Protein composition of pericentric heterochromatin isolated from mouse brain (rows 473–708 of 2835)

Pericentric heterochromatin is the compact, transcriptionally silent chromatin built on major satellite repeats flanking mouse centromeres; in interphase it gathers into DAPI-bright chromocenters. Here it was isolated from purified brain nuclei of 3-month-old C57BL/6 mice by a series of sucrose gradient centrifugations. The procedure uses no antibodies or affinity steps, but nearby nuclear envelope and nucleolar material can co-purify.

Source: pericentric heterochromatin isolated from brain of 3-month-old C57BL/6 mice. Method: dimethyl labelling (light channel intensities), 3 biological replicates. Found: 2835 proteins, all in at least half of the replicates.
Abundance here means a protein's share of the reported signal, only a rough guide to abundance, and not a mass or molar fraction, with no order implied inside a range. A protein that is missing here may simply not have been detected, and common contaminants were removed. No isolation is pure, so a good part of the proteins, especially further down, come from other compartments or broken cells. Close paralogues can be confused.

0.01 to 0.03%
Aaas (Aladin); Abhd12 (Lysophosphatidylserine lipase ABHD12); Acly (ATP-citrate synthase); Actl6a (Actin-like protein 6A); Ahdc1 (Transcription factor Gibbin); Ak4 (Adenylate kinase 4, mitochondrial); Alg2 (Alpha-1,3/1,6-mannosyltransferase ALG2); Anp32e (Acidic leucine-rich nuclear phosphoprotein 32 family member E); Api5 (Apoptosis inhibitor 5); Aqr (RNA helicase aquarius); Arcn1 (Coatomer subunit delta); Arid1b (AT-rich interactive domain-containing protein 1B); Arid2 (AT-rich interactive domain-containing protein 2); Ash2l (Set1/Ash2 histone methyltransferase complex subunit ASH2); Atp5pd (ATP synthase peripheral stalk subunit d, mitochondrial); Atp6v1a (V-type proton ATPase catalytic subunit A); Bcan (Brevican core protein); Bcl11b (B-cell lymphoma/leukemia 11B); Bptf (Bromodomain PHD finger transcription factor).
Brd9 (Bromodomain-containing protein 9); Bri3bp (BRI3-binding protein); Canx (Calnexin); Cbx1 (Chromobox protein homolog 1); Ccar1 (Cell division cycle and apoptosis regulator protein 1); Cd2bp2 (CD2 antigen cytoplasmic tail-binding protein 2); Cdc16 (Cell division cycle protein 16 homolog); Cdc73 (Parafibromin); Cdk2ap1 (Cyclin-dependent kinase 2-associated protein 1); Celf4 (CUGBP Elav-like family member 4); Chd2 (Chromodomain-helicase-DNA-binding protein 2); Chd3 (Chromodomain helicase DNA binding protein 3); Chd8 (Chromodomain-helicase-DNA-binding protein 8); Ckap5 (Cytoskeleton-associated protein 5); Cnp (2',3'-cyclic-nucleotide 3'-phosphodiesterase); Copa (Coatomer subunit alpha); Copb1 (Coatomer subunit beta); Copb2 (Coatomer subunit beta'); Cope (Coatomer subunit epsilon).
Cox4i1 (Cytochrome c oxidase subunit 4 isoform 1, mitochondrial); Cox6c (Cytochrome c oxidase subunit 6C); Cox7a2 (Cytochrome c oxidase subunit 7A2, mitochondrial); Cpeb3 (Cytoplasmic polyadenylation element-binding protein 3); Cpsf6 (Cleavage and polyadenylation specificity factor subunit 6); Creb1 (Cyclic AMP-responsive element-binding protein 1); Csnk2b (Casein kinase II subunit beta); Ctcf (Transcriptional repressor CTCF); Ctnnbl1 (Beta-catenin-like protein 1); Ctr9 (RNA polymerase-associated protein CTR9 homolog); Dclk1 (Serine/threonine-protein kinase DCLK1); Ddx19b (RNA helicase); Ddx21 (Nucleolar RNA helicase 2); Ddx42 (ATP-dependent RNA helicase DDX42); Dhrs1 (Dehydrogenase/reductase SDR family member 1); Dhx30 (ATP-dependent RNA helicase DHX30); Dkc1 (H/ACA ribonucleoprotein complex subunit DKC1); Dmap1 (DNA methyltransferase 1-associated protein 1); Dpf2 (Zinc finger protein ubi-d4).
Dpy30 (Protein dpy-30 homolog); Dynll1 (Dynein light chain 1, cytoplasmic); Elavl2 (ELAV-like protein 2); Elob (Elongin-B); Eloc (Elongin-C); Emc1 (ER membrane protein complex subunit 1); Ep400 (E1A-binding protein p400); Epm2aip1 (EPM2A-interacting protein 1); Eprs1 (Bifunctional glutamate/proline--tRNA ligase); Erlin1 (Erlin-1); Ewsr1 (RNA-binding protein EWS); FAM120A (Constitutive coactivator of PPAR-gamma-like protein 1); Fau (Ubiquitin-like FUBI-ribosomal protein eS30 fusion protein); Fbll1 (RNA 2'-O-methyltransferase FBLL1); G3bp2 (Ras GTPase-activating protein-binding protein 2); Gapdh (Glyceraldehyde-3-phosphate dehydrogenase); Gnl3l (Guanine nucleotide-binding protein-like 3-like protein); Gtf3c1 (General transcription factor 3C polypeptide 1); H1f10 (H1 histone family, member X).
Habp4 (Intracellular hyaluronan-binding protein 4); Hdlbp (Vigilin); Hist1h2ap/Hist1h2ao/Hist1h2an/… (Histone H2A type 1-P); Hk1 (Hexokinase-1); Hmgn2 (Non-histone chromosomal protein HMG-17); Hmgn3 (High mobility group nucleosome-binding domain-containing protein 3); Hnrnpll (Heterogeneous nuclear ribonucleoprotein L-like); Hsp90ab1 (Heat shock protein HSP 90-beta); Immt (MICOS complex subunit Mic60); Ints1 (Integrator complex subunit 1); IntS13 (Integrator complex subunit 13); Ints9 (Integrator complex subunit 9); Isy1 (Pre-mRNA-splicing factor ISY1 homolog); Itpr1 (Inositol 1,4,5-trisphosphate-gated calcium channel ITPR1); Kat7 (Histone acetyltransferase KAT7); Kdm1a (Lysine-specific histone demethylase 1A); Kpna6 (Importin subunit alpha-7); Las1l (Ribosomal biogenesis protein LAS1L); Leo1 (RNA polymerase-associated protein LEO1).
Luc7l (Putative RNA-binding protein Luc7-like 1); Map2 (Microtubule-associated protein 2); Map6 (Microtubule-associated protein 6); Mapre2 (Microtubule-associated protein RP/EB family member 2); Mbd3 (Methyl-CpG-binding domain protein 3); Mbnl2 (Muscleblind-like protein 2); Mcm3ap (Germinal-center associated nuclear protein); Mdn1 (Midasin); Mlec (Malectin); Mnat1 (CDK-activating kinase assembly factor MAT1); Mogs (Mannosyl-oligosaccharide glucosidase); Mta3 (Metastasis-associated protein MTA3); Myh10 (Myosin-10); Myh9 (Myosin-9); Myt1l (Myelin transcription factor 1-like protein); Nacc1 (Nucleus accumbens-associated protein 1); Ncln (BOS complex subunit NCLN); Ncor2 (Nuclear receptor corepressor 2); Ndufab1 (Acyl carrier protein, mitochondrial).
Ndufs1 (NADH-ubiquinone oxidoreductase 75 kDa subunit, mitochondrial); Nol4 (Nucleolar protein 4); Nosip (Nitric oxide synthase-interacting protein); Nova1 (RNA-binding protein Nova-1); Nsd1 (Histone-lysine N-methyltransferase, H3 lysine-36 specific); Nvl (Nuclear valosin-containing protein-like); Ociad1 (OCIA domain-containing protein 1); Pabpc1 (Polyadenylate-binding protein 1); Paxbp1 (PAX3- and PAX7-binding protein 1); Pcif1 (mRNA (2'-O-methyladenosine-N(6)-)-methyltransferase); Pdcd6 (Programmed cell death protein 6); Pde6c (Cone cGMP-specific 3',5'-cyclic phosphodiesterase subunit alpha'); Pds5a (Sister chromatid cohesion protein PDS5 homolog A); Pelp1 (Proline-, glutamic acid- and leucine-rich protein 1); Pgap1 (GPI inositol-deacylase); Pgrmc1 (Membrane-associated progesterone receptor component 1); Phf2 (Lysine-specific demethylase PHF2); Phip (PH-interacting protein); Plec (Plectin).
Pnma8b (PNMA family member 8B); Pogz (Pogo transposable element with ZNF domain); Polr2c (DNA-directed RNA polymerase II subunit RPB3); Polr2d (DNA-directed RNA polymerase II subunit RPB4); Polr2g (DNA-directed RNA polymerase II subunit RPB7); Polr2j (DNA-directed RNA polymerase II subunit RPB11); Polr2l (DNA-directed RNA polymerases I, II, and III subunit RPABC5); Ppib (Peptidyl-prolyl cis-trans isomerase B); Ppie (Peptidyl-prolyl cis-trans isomerase E); Ppig (Peptidyl-prolyl cis-trans isomerase G); Ppil1 (Peptidyl-prolyl cis-trans isomerase-like 1); Ppp1ca (Serine/threonine-protein phosphatase PP1-alpha catalytic subunit); Ppp1r10 (Serine/threonine-protein phosphatase 1 regulatory subunit 10); Ppp2r1a (Serine/threonine-protein phosphatase 2A 65 kDa regulatory subunit A alpha isoform); Prpf38a (Pre-mRNA-splicing factor 38A); Ptprz1 (Receptor-type tyrosine-protein phosphatase zeta); Pura (Transcriptional activator protein Pur-alpha); Rbfox1 (RNA binding protein fox-1 homolog 1); Rbm10 (RNA-binding protein 10).
Rbm15b (Putative RNA-binding protein 15B); Rbm22 (Pre-mRNA-splicing factor RBM22); Rbm5 (RNA-binding protein 5); Rnf14 (E3 ubiquitin-protein ligase RNF14); Rnf2 (E3 ubiquitin-protein ligase RING2); Rpl22 (Large ribosomal subunit protein eL22); Rpl38 (Large ribosomal subunit protein eL38); Rplp1 (Large ribosomal subunit protein P1); Rprd1b (Regulation of nuclear pre-mRNA domain-containing protein 1B); Rprd2 (Regulation of nuclear pre-mRNA domain-containing protein 2); Rps21 (Small ribosomal subunit protein eS21); Rps26 (Small ribosomal subunit protein eS26); Rps27l (Small ribosomal subunit protein eS27-like); Rps29 (Small ribosomal subunit protein uS14); Rrbp1 (Ribosome-binding protein 1); Rsl1d1 (Ribosomal L1 domain-containing protein 1); Sap130 (Histone deacetylase complex subunit SAP130); Scai (Protein SCAI); Sec13 (Protein SEC13 homolog).
Sec22b (Vesicle-trafficking protein SEC22b); Senp3 (Sentrin-specific protease 3); Sf1 (Splicing factor 1); Sf3a2 (Splicing factor 3A subunit 2); Sf3b6 (Splicing factor 3B subunit 6); Sin3a (Paired amphipathic helix protein Sin3a); Sin3b (Paired amphipathic helix protein Sin3b); Skp1 (S-phase kinase-associated protein 1); Smarcal1 (SWI/SNF-related matrix-associated actin-dependent regulator of chromatin subfamily A-like protein 1); Snap47 (Synaptosomal-associated protein 47); Snx3 (Sorting nexin-3); Spin1 (Spindlin-1); Srek1 (Splicing regulatory glutamine/lysine-rich protein 1); Srp54 (Signal recognition particle subunit SRP54); Srp68 (Signal recognition particle subunit SRP68); Srp72 (Signal recognition particle subunit SRP72); Srrm1 (Serine/arginine repetitive matrix protein 1); Srrt (Serrate RNA effector molecule homolog); Srsf11 (Serine and arginine-rich splicing factor 11).
Ssr1 (Translocon-associated protein subunit alpha); Ssr4 (Translocon-associated protein subunit delta); Stxbp1 (Syntaxin-binding protein 1); Sumo1 (Small ubiquitin-related modifier 1); Sun2 (SUN domain-containing protein 2); Syne2 (Nesprin-2); Taf15 (TAF15 RNA polymerase II, TATA box binding protein (TBP)-associated factor); Tbl1xr1 (F-box-like/WD repeat-containing protein TBL1XR1); Tbr1 (T-box brain protein 1); Tcf4 (Transcription factor 4); Tcof1 (Treacle protein); Terf2 (Telomeric repeat-binding factor 2); Terf2ip (Telomeric repeat-binding factor 2-interacting protein 1); Tex10 (Testis-expressed protein 10); Thoc3 (THO complex subunit 3); Thoc5 (THO complex subunit 5 homolog); Tmed10 (Transmembrane emp24 domain-containing protein 10); Tmem209 (Transmembrane protein 209); Tmem214 (Transmembrane protein 214).
Tor1aip1 (Torsin-1A-interacting protein 1); Trim3 (Tripartite motif-containing protein 3); Trip12 (E3 ubiquitin-protein ligase TRIP12); Uba2 (SUMO-activating enzyme subunit 2); Ube2i (SUMO-conjugating enzyme UBC9); Ubr5 (E3 ubiquitin-protein ligase UBR5); Upf1 (Regulator of nonsense transcripts 1); Uqcrb (Cytochrome b-c1 complex subunit 7); Uqcrc2 (Cytochrome b-c1 complex subunit 2, mitochondrial); Usp11 (Ubiquitin carboxyl-terminal hydrolase 11); Usp29 (Ubiquitin carboxyl-terminal hydrolase 29); Vapb (Vesicle-associated membrane protein-associated protein B); Vars1 (Valine--tRNA ligase); Vdac2 (Non-selective voltage-gated ion channel VDAC2); Wdr33 (pre-mRNA 3' end processing protein WDR33); Xab2 (Pre-mRNA-splicing factor SYF1); Xpo5 (Exportin-5); Yeats4 (YEATS domain-containing protein 4); Ywhae (14-3-3 protein epsilon).
Ywhag (14-3-3 protein gamma); Ywhaz (14-3-3 protein zeta/delta); Zc3h11a (Zinc finger CCCH domain-containing protein 11A); Zc3h4 (Zinc finger CCCH domain-containing protein 4); Zeb2 (Zinc finger E-box-binding homeobox 2); Zfr2 (Zinc finger RNA binding protein 2); Zmym4 (Zinc finger MYM-type protein 4); Znf148 (Zinc finger protein 148).